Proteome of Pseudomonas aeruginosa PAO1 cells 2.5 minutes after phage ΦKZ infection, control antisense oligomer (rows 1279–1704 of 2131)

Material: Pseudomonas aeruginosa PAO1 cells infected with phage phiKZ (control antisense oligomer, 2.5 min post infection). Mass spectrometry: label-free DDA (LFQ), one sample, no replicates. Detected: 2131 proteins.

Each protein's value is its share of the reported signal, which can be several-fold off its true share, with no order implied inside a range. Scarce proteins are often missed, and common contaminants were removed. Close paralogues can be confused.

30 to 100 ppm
acetate kinase (ackA); acetyl-CoA synthetase (acsB); arginine/ornithine ABC transporter substrate-binding protein AotJ (aotJ); bis(5-nucleosyl)-tetraphosphatase (apaH); transcriptional regulator ArgR (argR); 4-deoxy-4-formamido-L-arabinose-phosphoundecaprenol deformylase ArnD (arnD); 4-amino-4-deoxy-L-arabinose lipid A transferase (arnT); shikimate kinase (aroK); bacterioferritin comigratory protein (bcp); choline dehydrogenase (betA).
8-amino-7-oxononanoate synthase (bioF); biotin--protein ligase (birA); hydrogenobyrinate a,c-diamide synthase (cobB); precorrin-3 methylase CobJ (cobJ); cobyric acid synthase (cobQ); cis/trans isomerase (cti); cytochrome o ubiquinol oxidase subunit II (cyoA); sulfate ABC transporter substrate-binding protein (cysP); D-alanine--D-alanine ligase (ddlA); delta-9 fatty acid desaturase DesA (desA).
D-erythrose 4-phosphate dehydrogenase (epd); exoenzyme S transcriptional regulator ExsA (exsA); 3-oxoacyl-ACP synthase (fabF2); 2,4-dienoyl-CoA reductase (fadH1); formate dehydrogenase subunit epsilon (fdhE); flagellar glycosyl transferase FgtA (fgtA); peptidyl-prolyl cis-trans isomerase FklB (fklB); two-component sensor (fleS); flagellar hook-associated protein FlgL (flgL); flagellar motor switch protein FliG (fliG).
cell division protein FtsQ (ftsQ); fumarate hydratase (fumC2); elongation factor G (fusA2); sensor/response regulator hybrid protein (gacS); transcription elongation factor GreB (greB); ferrochelatase (hemH); imidazole glycerol phosphate synthase subunit HisH (hisH1); imidazole glycerol phosphate synthase subunit HisH (hisH2); histidine utilization repressor HutC (hutC); urocanate hydratase (hutU).
chromosome replication initiation inhibitor protein (iciA); hypothetical protein (inaA); catalase (katB); transcriptional regulator LasR (lasR); 3-isopropylmalate dehydratase large subunit (leuC); outer-membrane lipoprotein carrier protein (lolA); lipopolysaccharide biosynthetic protein LpxO (lpxO1); lipopolysaccharide biosynthetic protein LpxO (lpxO2); Mg(2+) transport ATPase (mgtA); DNA-binding response regulator MifR (mifR).
membrane-bound lytic murein transglycosylase D (mltD); molybdopterin biosynthesis protein MoeB (moeB); flagellar motor protein MotA (motA); flagellar motor protein MotB (motB); flagellar motor protein (motC); penicillin-binding protein 1B (mrcB); rod shape-determining protein MreC (mreC); UDP-N-acetylenolpyruvoylglucosamine reductase (murB); transcriptional regulator MvfR (mvfR); L-aspartate oxidase (nadB).
nicotinate-nucleotide pyrophosphorylase (nadC); two-component sensor NarX (narX); lipid A biosynthesis lauroyl acyltransferase (NC_002516.2_prot_NP_248701.1_11); hemagglutinin (NC_002516.2_prot_NP_248731.1_42); hypothetical protein (NC_002516.2_prot_NP_248776.1_87); hypothetical protein (NC_002516.2_prot_NP_248785.1_96); resistance-nodulation-cell division (RND) efflux membrane fusion protein (NC_002516.2_prot_NP_248846.1_157); 3-ketoacyl-ACP reductase (NC_002516.2_prot_NP_248872.1_182); transcriptional regulator (NC_002516.2_prot_NP_248916.1_226); hypothetical protein (NC_002516.2_prot_NP_249010.1_320).
hypothetical protein (NC_002516.2_prot_NP_249019.1_329); hypothetical protein (NC_002516.2_prot_NP_249026.1_336); transporter (NC_002516.2_prot_NP_249043.1_353); hypothetical protein (NC_002516.2_prot_NP_249061.1_371); hypothetical protein (NC_002516.2_prot_NP_249079.1_389); 16S ribosomal RNA methyltransferase RsmE (NC_002516.2_prot_NP_249110.1_420); acyltransferase (NC_002516.2_prot_NP_249152.1_463); hypothetical protein (NC_002516.2_prot_NP_249160.1_471); serine/threonine protein kinase (NC_002516.2_prot_NP_249177.1_488); transcriptional regulator (NC_002516.2_prot_NP_249224.1_535).
hypothetical protein (NC_002516.2_prot_NP_249250.1_561); ABC transporter (NC_002516.2_prot_NP_249295.1_606); ABC transporter permease (NC_002516.2_prot_NP_249296.1_607); phosphoglycolate phosphatase (NC_002516.2_prot_NP_249299.1_610); hypothetical protein (NC_002516.2_prot_NP_249325.1_635); 2-nonaprenyl-3-methyl-6-methoxy-1,4-benzoquinol hydroxylase (NC_002516.2_prot_NP_249346.1_655); hypothetical protein (NC_002516.2_prot_NP_249358.1_667); hypothetical protein (NC_002516.2_prot_NP_249406.1_716); hypothetical protein (NC_002516.2_prot_NP_249445.1_754); two-component response regulator (NC_002516.2_prot_NP_249447.1_756).
tRNA (mo5U34)-methyltransferase (NC_002516.2_prot_NP_249465.1_774); transcriptional regulator (NC_002516.2_prot_NP_249488.1_798); helicase (NC_002516.2_prot_NP_249490.1_800); hypothetical protein (NC_002516.2_prot_NP_249511.1_821); acyltransferase (NC_002516.2_prot_NP_249525.1_834); oxidoreductase (NC_002516.2_prot_NP_249531.1_840); oxidoreductase (NC_002516.2_prot_NP_249544.1_853); hypothetical protein (NC_002516.2_prot_NP_249547.1_856); hypothetical protein (NC_002516.2_prot_NP_249610.1_919); hypothetical protein (NC_002516.2_prot_NP_249617.1_926).
nucleoside triphosphate pyrophosphohydrolase (NC_002516.2_prot_NP_249626.1_935); arsenate reductase (NC_002516.2_prot_NP_249641.1_950); transcriptional regulator (NC_002516.2_prot_NP_249706.1_1013); short-chain dehydrogenase (NC_002516.2_prot_NP_249714.1_1022); DNA recombination protein RmuC (NC_002516.2_prot_NP_249722.1_1029); hypothetical protein (NC_002516.2_prot_NP_249726.1_1033); ATP-dependent DNA helicase DinG (NC_002516.2_prot_NP_249736.1_1043); hypothetical protein (NC_002516.2_prot_NP_249752.1_1060); hypothetical protein (NC_002516.2_prot_NP_249807.1_1117); hypothetical protein (NC_002516.2_prot_NP_249831.1_1140).
transcriptional regulator (NC_002516.2_prot_NP_249832.1_1141); hypothetical protein (NC_002516.2_prot_NP_249855.1_1163); NAD(P)H dehydrogenase (NC_002516.2_prot_NP_249916.1_1224); hypothetical protein (NC_002516.2_prot_NP_249954.1_1262); hypothetical protein (NC_002516.2_prot_NP_249996.1_1304); hypothetical protein (NC_002516.2_prot_NP_249998.1_1306); amino acid ABC transporter permease (NC_002516.2_prot_NP_250032.1_1340); short-chain dehydrogenase (NC_002516.2_prot_NP_250035.1_1343); hypothetical protein (NC_002516.2_prot_NP_250060.1_1368); hypothetical protein (NC_002516.2_prot_NP_250086.1_1394).
flagellar basal body protein FliL (NC_002516.2_prot_NP_250133.1_1441); transcriptional regulator (NC_002516.2_prot_NP_250181.1_1490); hypothetical protein (NC_002516.2_prot_NP_250204.1_1513); hypothetical protein (NC_002516.2_prot_NP_250208.1_1517); guanine deaminase (NC_002516.2_prot_NP_250212.1_1521); hypothetical protein (NC_002516.2_prot_NP_250241.1_1550); 23S rRNA (cytidine(2498)-2-O)-methyltransferase RlmM (NC_002516.2_prot_NP_250254.1_1563); hypothetical protein (NC_002516.2_prot_NP_250265.1_1574); hypothetical protein (NC_002516.2_prot_NP_250270.1_1580); hypothetical protein (NC_002516.2_prot_NP_250282.1_1592).
esterase (NC_002516.2_prot_NP_250309.1_1619); glutaminase (NC_002516.2_prot_NP_250329.1_1639); tRNA 2-selenouridine synthase (NC_002516.2_prot_NP_250334.1_1644); ClpA/B-type protease (NC_002516.2_prot_NP_250353.1_1664); hypothetical protein (NC_002516.2_prot_NP_250366.1_1677); hypothetical protein (NC_002516.2_prot_NP_250368.1_1679); methylthioribulose-1-phosphate dehydratase (NC_002516.2_prot_NP_250374.1_1685); acireductone dioxygenase (NC_002516.2_prot_NP_250375.1_1686); hypothetical protein (NC_002516.2_prot_NP_250379.1_1690); enoyl-CoA hydratase (NC_002516.2_prot_NP_250439.1_1750).
hypothetical protein (NC_002516.2_prot_NP_250488.1_1800); hypothetical protein (NC_002516.2_prot_NP_250516.1_1828); hypothetical protein (NC_002516.2_prot_NP_250528.1_1840); hypothetical protein (NC_002516.2_prot_NP_250616.1_1931); hypothetical protein (NC_002516.2_prot_NP_250629.1_1942); hypothetical protein (NC_002516.2_prot_NP_250630.1_1943); hypothetical protein (NC_002516.2_prot_NP_250692.1_2005); transcriptional regulator (NC_002516.2_prot_NP_250710.1_2023); transcriptional regulator (NC_002516.2_prot_NP_250790.1_2102); hypothetical protein (NC_002516.2_prot_NP_250801.1_2113).
hypothetical protein (NC_002516.2_prot_NP_250802.1_2114); dehydrogenase (NC_002516.2_prot_NP_250889.1_2202); hypothetical protein (NC_002516.2_prot_NP_250941.1_2253); hypothetical protein (NC_002516.2_prot_NP_250979.1_2291); transcriptional regulator (NC_002516.2_prot_NP_251022.1_2334); peptide synthase (NC_002516.2_prot_NP_251092.1_2402); hypothetical protein (NC_002516.2_prot_NP_251173.1_2480); hypothetical protein (NC_002516.2_prot_NP_251215.1_2522); resistance-nodulation-cell division (RND) efflux membrane fusion protein (NC_002516.2_prot_NP_251218.1_2525); acyltransferase (NC_002516.2_prot_NP_251227.1_2534).
hypothetical protein (NC_002516.2_prot_NP_251229.1_2536); transcriptional regulator (NC_002516.2_prot_NP_251241.1_2548); acyl-CoA dehydrogenase (NC_002516.2_prot_NP_251242.1_2549); short-chain dehydrogenase (NC_002516.2_prot_NP_251244.1_2551); 6-carboxytetrahydropterin synthase QueD (NC_002516.2_prot_NP_251356.1_2664); hypothetical protein (NC_002516.2_prot_NP_251395.1_2702); hypothetical protein (NC_002516.2_prot_NP_251410.1_2717); chaperone (NC_002516.2_prot_NP_251415.1_2722); hypothetical protein (NC_002516.2_prot_NP_251420.1_2725); hypothetical protein (NC_002516.2_prot_NP_251422.1_2726).
hypothetical protein (NC_002516.2_prot_NP_251427.2_2731); hypothetical protein (NC_002516.2_prot_NP_251464.1_2775); hypothetical protein (NC_002516.2_prot_NP_251479.1_2790); tRNA-dihydrouridine synthase A (NC_002516.2_prot_NP_251485.1_2795); hypothetical protein (NC_002516.2_prot_NP_251487.1_2797); two-component response regulator (NC_002516.2_prot_NP_251488.1_2798); hypothetical protein (NC_002516.2_prot_NP_251490.1_2800); acyl-CoA dehydrogenase (NC_002516.2_prot_NP_251505.1_2815); hypothetical protein (NC_002516.2_prot_NP_251510.1_2819); ABC transporter ATP-binding protein (NC_002516.2_prot_NP_251547.1_2856).
chemotaxis transducer (NC_002516.2_prot_NP_251557.1_2866); transcriptional regulator (NC_002516.2_prot_NP_251587.1_2896); hypothetical protein (NC_002516.2_prot_NP_251591.1_2900); aminopeptidase (NC_002516.2_prot_NP_251629.1_2938); hypothetical protein (NC_002516.2_prot_NP_251683.1_2992); deoxyguanosinetriphosphate triphosphohydrolase (NC_002516.2_prot_NP_251733.1_3042); hypothetical protein (NC_002516.2_prot_NP_251745.1_3054); hypothetical protein (NC_002516.2_prot_NP_251763.1_3072); oxidoreductase (NC_002516.2_prot_NP_251796.1_3105); hypothetical protein (NC_002516.2_prot_NP_251813.1_3122).
hypothetical protein (NC_002516.2_prot_NP_251820.1_3129); 2-dehydro-3-deoxy-phosphogluconate aldolase (NC_002516.2_prot_NP_251871.1_3178); hypothetical protein (NC_002516.2_prot_NP_251875.1_3182); sugar ABC transporter permease (NC_002516.2_prot_NP_251879.1_3186); ABC transporter ATP-binding protein (NC_002516.2_prot_NP_251902.1_3209); hypothetical protein (NC_002516.2_prot_NP_251903.1_3210); hypothetical protein (NC_002516.2_prot_NP_251928.1_3234); hypothetical protein (NC_002516.2_prot_NP_251945.1_3251); oxidoreductase (NC_002516.2_prot_NP_251946.1_3252); hypothetical protein (NC_002516.2_prot_NP_252007.1_3314).
ATP-dependent Clp protease proteolytic subunit (NC_002516.2_prot_NP_252016.1_3323); hypothetical protein (NC_002516.2_prot_NP_252030.1_3337); chemotaxis protein methyltransferase (NC_002516.2_prot_NP_252038.1_3345); hypothetical protein (NC_002516.2_prot_NP_252046.1_3353); hypothetical protein (NC_002516.2_prot_NP_252130.1_3438); hypothetical protein (NC_002516.2_prot_NP_252143.1_3452); hypothetical protein (NC_002516.2_prot_NP_252145.1_3454); tRNA 5-methylaminomethyl-2-thiouridine biosynthesis bifunctional protein MnmC (NC_002516.2_prot_NP_252146.1_3455); glutamine amidotransferase (NC_002516.2_prot_NP_252149.1_3458); hypothetical protein (NC_002516.2_prot_NP_252175.1_3484).
glycerol kinase (NC_002516.2_prot_NP_252269.1_3578); hypothetical protein (NC_002516.2_prot_NP_252296.1_3605); hypothetical protein (NC_002516.2_prot_NP_252301.1_3610); hypothetical protein (NC_002516.2_prot_NP_252305.1_3614); hypothetical protein (NC_002516.2_prot_NP_252313.1_3622); tRNA pseudouridine synthase D (NC_002516.2_prot_NP_252316.1_3625); esterase (NC_002516.2_prot_NP_252318.1_3627); hypothetical protein (NC_002516.2_prot_NP_252321.1_3630); zinc metalloprotease (NC_002516.2_prot_NP_252339.1_3648); hypothetical protein (NC_002516.2_prot_NP_252354.1_3663).
hypothetical protein (NC_002516.2_prot_NP_252360.1_3669); ABC transporter ATP-binding protein (NC_002516.2_prot_NP_252362.1_3671); ribosomal RNA small subunit methyltransferase J (NC_002516.2_prot_NP_252370.1_3679); metal-transporting P-type ATPase (NC_002516.2_prot_NP_252380.1_3689); hypothetical protein (NC_002516.2_prot_NP_252387.1_3696); hypothetical protein (NC_002516.2_prot_NP_252415.1_3725); hypothetical protein (NC_002516.2_prot_NP_252421.2_3731); hypothetical protein (NC_002516.2_prot_NP_252445.1_3756); aromatic amino acid transporter (NC_002516.2_prot_NP_252455.1_3766); hypothetical protein (NC_002516.2_prot_NP_252478.1_3789).
hypothetical protein (NC_002516.2_prot_NP_252539.1_3849); hypothetical protein (NC_002516.2_prot_NP_252581.1_3893); transcriptional regulator (NC_002516.2_prot_NP_252584.1_3896); 2-hydroxyacid dehydrogenase (NC_002516.2_prot_NP_252585.1_3897); hypothetical protein (NC_002516.2_prot_NP_252638.1_3950); hypothetical protein (NC_002516.2_prot_NP_252694.1_4006); thioredoxin (NC_002516.2_prot_NP_252750.1_4060); hypothetical protein (NC_002516.2_prot_NP_252758.1_4068); short-chain dehydrogenase (NC_002516.2_prot_NP_252768.1_4078); transcriptional regulator (NC_002516.2_prot_NP_252824.1_4135).
hypothetical protein (NC_002516.2_prot_NP_252843.1_4154); transcriptional regulator (NC_002516.2_prot_NP_252846.1_4157); acetolactate synthase (NC_002516.2_prot_NP_252869.1_4180); acyl-CoA synthetase (NC_002516.2_prot_NP_252887.1_4198); hypothetical protein (NC_002516.2_prot_NP_252891.1_4202); exonuclease (NC_002516.2_prot_NP_252972.1_4282); hypothetical protein (NC_002516.2_prot_NP_253008.1_4319); hypothetical protein (NC_002516.2_prot_NP_253009.1_4320); hypothetical protein (NC_002516.2_prot_NP_253010.1_4321); hypothetical protein (NC_002516.2_prot_NP_253011.1_4322).
hypothetical protein (NC_002516.2_prot_NP_253013.1_4324); hypothetical protein (NC_002516.2_prot_NP_253030.1_4341); hypothetical protein (NC_002516.2_prot_NP_253063.1_4374); resistance-nodulation-cell division (RND) efflux membrane fusion protein (NC_002516.2_prot_NP_253064.1_4375); hypothetical protein (NC_002516.2_prot_NP_253089.1_4400); hypothetical protein (NC_002516.2_prot_NP_253112.1_4423); hypothetical protein (NC_002516.2_prot_NP_253131.1_4442); hypothetical protein (NC_002516.2_prot_NP_253143.1_4454); ABC transporter permease (NC_002516.2_prot_NP_253145.1_4456); hypothetical protein (NC_002516.2_prot_NP_253254.1_4564).
hypothetical protein (NC_002516.2_prot_NP_253268.1_4578); hypothetical protein (NC_002516.2_prot_NP_253308.1_4618); hypothetical protein (NC_002516.2_prot_NP_253310.1_4620); 16S rRNA methyltransferase (NC_002516.2_prot_NP_253317.1_4627); hypothetical protein (NC_002516.2_prot_NP_253374.1_4686); hypothetical protein (NC_002516.2_prot_NP_253387.1_4701); hemin degrading factor (NC_002516.2_prot_NP_253397.1_4711); hypothetical protein (NC_002516.2_prot_NP_253405.1_4719); sugar fermentation stimulation protein A (NC_002516.2_prot_NP_253409.1_4723); transcriptional regulator (NC_002516.2_prot_NP_253457.1_4772).
ferredoxin (NC_002516.2_prot_NP_253460.1_4775); translation initiation factor Sui1 (NC_002516.2_prot_NP_253527.1_4843); major facilitator superfamily transporter (NC_002516.2_prot_NP_253574.1_4889); oxidoreductase (NC_002516.2_prot_NP_253576.1_4891); hypothetical protein (NC_002516.2_prot_NP_253603.1_4918); hypothetical protein (NC_002516.2_prot_NP_253615.1_4930); ribosome-associated GTPase (NC_002516.2_prot_NP_253639.1_4954); hypothetical protein (NC_002516.2_prot_NP_253659.1_4974); hypothetical protein (NC_002516.2_prot_NP_253690.1_5005); hypothetical protein (NC_002516.2_prot_NP_253706.1_5021).
potassium efflux protein KefA (NC_002516.2_prot_NP_253709.1_5024); hypothetical protein (NC_002516.2_prot_NP_253710.1_5025); hypothetical protein (NC_002516.2_prot_NP_253751.1_5066); ABC transporter ATP-binding protein (NC_002516.2_prot_NP_253761.1_5076); hypothetical protein (NC_002516.2_prot_NP_253801.1_5115); secretion pathway ATPase (NC_002516.2_prot_NP_253897.1_5212); hypothetical protein (NC_002516.2_prot_NP_253916.1_5231); hypothetical protein (NC_002516.2_prot_NP_253919.1_5234); hypothetical protein (NC_002516.2_prot_NP_253972.1_5288); omega amino acid--pyruvate transaminase (NC_002516.2_prot_NP_254000.1_5316).
hypothetical protein (NC_002516.2_prot_NP_254020.1_5336); hypothetical protein (NC_002516.2_prot_NP_254027.1_5343); hypothetical protein (NC_002516.2_prot_NP_254034.1_5350); hypothetical protein (NC_002516.2_prot_NP_254049.1_5365); major facilitator superfamily transporter (NC_002516.2_prot_NP_254057.1_5373); hypothetical protein (NC_002516.2_prot_NP_254099.1_5415); hypothetical protein (NC_002516.2_prot_NP_254109.1_5425); peptide chain release factor-like protein (NC_002516.2_prot_NP_254157.1_5474); hypothetical protein (NC_002516.2_prot_NP_254160.1_5477); glutamine synthetase (NC_002516.2_prot_NP_254195.1_5511).
short-chain dehydrogenase (NC_002516.2_prot_NP_254208.1_5524); aminotransferase (NC_002516.2_prot_NP_254210.1_5526); transcriptional regulator (NC_002516.2_prot_YP_008719731.1_307); NC_004629.1_prot_NP_803581.1_16; virion structural protein (NC_004629.1_prot_NP_803592.1_29); NC_004629.1_prot_NP_803594.1_31; virion structural protein (NC_004629.1_prot_NP_803649.1_103); virion structural protein (NC_004629.1_prot_NP_803652.2_106); NC_004629.1_prot_NP_803675.1_132; virion structural protein (NC_004629.1_prot_NP_803709.1_174).
head maturation protease (NC_004629.1_prot_NP_803741.1_211); NC_004629.1_prot_NP_803810.1_293; NC_004629.1_prot_YP_009639937.1_312; transcriptional regulator NfxB (nfxB); Na(+)-translocating NADH-quinone reductase subunit B (nqrB); ribonucleoside-diphosphate reductase (nrdJa); endonuclease III (nth); NADH-quinone oxidoreductase subunit E (nuoE); NADH-quinone oxidoreductase subunit H (nuoH); NADH-quinone oxidoreductase subunit M (nuoM).
organic hydroperoxide resistance protein (ohr); pyroglutatmate porin OpdO (opdO); hypothetical protein (opmD); transcriptional regulator (oxyR); two-component response regulator ParR (parR); penicillin-binding protein 2 (pbpA); transcriptional regulator PcaR (pcaR); phenylalanine 4-monooxygenase (phhA); transcriptional regulator PhhR (phhR); two-component response regulator PhoB (phoB).
two-component sensor PhoQ (phoQ); heme/hemoglobin uptake outer membrane receptor PhuR (phuR); phenazine-modifying protein (phzH); type 4 prepilin peptidase PilD (pilD); patatin-like protein (plpD); translocator protein PopB (popB); polyamine ABC transporter substrate-binding protein PotD (potD); 2-heptyl-3-hydroxy-4(1H)-quinolone synthase (pqsH); 2-methylcitrate dehydratase (prpD); HTH-type transcriptional regulator PrtR (prtR).
transcriptional regulator PsrA (psrA); 5-(carboxyamino)imidazole ribonucleotide mutase (purE); orotidine 5-phosphate decarboxylase (pyrF); oxygen-dependent quinone oxidoreductase (qor); acyl-homoserine lactone acylase QuiP (quiP); exodeoxyribonuclease V subunit beta (recB); exodeoxyribonuclease V subunit gamma (recC); DNA replication and repair protein RecF (recF); single-stranded-DNA-specific exonuclease RecJ (recJ); ATP-dependent DNA helicase RecQ (recQ).
ATP-dependent DNA helicase Rep (rep); sensor histidine kinase MifS (retS); riboflavin-specific deaminase/reductase (ribD); pseudouridine synthase (rluA); ribonuclease D (rnd); ribonuclease T (rnt); ribulose-phosphate 3-epimerase (rpe); RNA polymerase sigma factor RpoS (rpoS); rRNA methyltransferase (rrmA); RNA 3-terminal-phosphate cyclase (rtcA).
Holliday junction ATP-dependent DNA helicase RuvB (ruvB); L-serine dehydratase (sdaA); selenocysteine synthase (selA); chromosome partitioning protein Soj (soj); spermidine ABC transporter substrate-binding protein SpuE (spuE); 5-nucleotidase SurE (surE); twin-arginine translocation protein TatA (tatA); thymidylate synthase (thyA); translocation protein TolR (tolR); tRNA pseudouridine synthase A (truA).
thioredoxin (trxA); thioredoxin reductase (trxB2); tyrosine--tRNA ligase (tyrS); 4-hydroxybenzoate octaprenyltransferase (ubiA); 2-octaprenyl-6-methoxyphenyl hydroxylase (ubiH); excinuclease ABC subunit C (uvrC); heptosyltransferase I (waaC); lipopolysaccharide kinase WaaP (waaP); two-component response regulator (wspR).

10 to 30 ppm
3-hydroxybutyrate dehydrogenase (bdhA); cytochrome c biogenesis ATP-binding export protein CcmA (ccmA); dehydrocarnitine CoA transferase subunit B (dhcB); peptide methionine sulfoxide reductase (msrA); hypothetical protein (NC_002516.2_prot_NP_248762.1_73); hypothetical protein (NC_002516.2_prot_NP_248818.1_129); resistance-nodulation-cell division (RND) efflux membrane fusion protein (NC_002516.2_prot_NP_248847.1_158); hypothetical protein (NC_002516.2_prot_NP_248859.1_169); hypothetical protein (NC_002516.2_prot_NP_248861.1_171); hypothetical protein (NC_002516.2_prot_NP_249020.1_330); hypothetical protein (NC_002516.2_prot_NP_249047.1_357); biotin synthesis protein BioC (NC_002516.2_prot_NP_249194.1_505); hypothetical protein (NC_002516.2_prot_NP_249426.1_735); hypothetical protein (NC_002516.2_prot_NP_249427.1_736); transcriptional regulator (NC_002516.2_prot_NP_249567.1_876); hypothetical protein (NC_002516.2_prot_NP_250142.1_1450); hypothetical protein (NC_002516.2_prot_NP_250360.1_1671); ABC transporter ATP-binding protein (NC_002516.2_prot_NP_250498.1_1810); ABC transporter permease (NC_002516.2_prot_NP_250500.1_1812); transcriptional regulator (NC_002516.2_prot_NP_250700.1_2013); transcriptional regulator (NC_002516.2_prot_NP_250722.1_2035); hypothetical protein (NC_002516.2_prot_NP_250895.1_2208); cytochrome C (NC_002516.2_prot_NP_250956.1_2268); anaerobic nitric oxide reductase transcriptional regulator (NC_002516.2_prot_NP_251355.1_2663); hypothetical protein (NC_002516.2_prot_NP_251716.1_3025); hypothetical protein (NC_002516.2_prot_NP_252000.1_3307); resistance-nodulation-cell division (RND) efflux membrane fusion protein (NC_002516.2_prot_NP_252367.1_3676).
pantothenate kinase (NC_002516.2_prot_NP_252969.1_4279); two-component response regulator (NC_002516.2_prot_NP_253086.1_4397); ABC transporter (NC_002516.2_prot_NP_253186.1_4497); 3-ketoacyl-ACP reductase (NC_002516.2_prot_NP_253474.1_4789); transcriptional regulator (NC_002516.2_prot_NP_253589.1_4904); hypothetical protein (NC_002516.2_prot_NP_253825.1_5139); hypothetical protein (NC_002516.2_prot_NP_253826.1_5140); hypothetical protein (NC_002516.2_prot_NP_253889.1_5204); oxidoreductase (NC_002516.2_prot_NP_253921.1_5236); two-component response regulator (NC_002516.2_prot_NP_254051.1_5367); hypothetical protein (NC_002516.2_prot_NP_254142.1_5459); hypothetical protein (NC_002516.2_prot_NP_254143.1_5460); NC_004629.1_prot_NP_803674.1_131; NC_004629.1_prot_NP_803690.1_154; NC_004629.1_prot_NP_803842.1_329; two-component sensor ParS (parS); pyridoxine/pyridoxamine 5-phosphate oxidase (pdxH); type 4 fimbrial biogenesis protein PilO (pilO); thioesterase PqsE (pqsE); regulatory protein RsaL (rsaL).